## NCU01240 (DUF1688-domain-containing protein) in Neurospora crassa

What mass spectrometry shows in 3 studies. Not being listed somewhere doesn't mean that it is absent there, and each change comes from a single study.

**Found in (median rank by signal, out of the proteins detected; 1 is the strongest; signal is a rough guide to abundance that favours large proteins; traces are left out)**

conidia	rank 410 of 3600 (1 study)
cultured cells	rank 620 of 3200 (2 studies, 480 to 750)
mycelium	rank 740 of 3600 (1 study)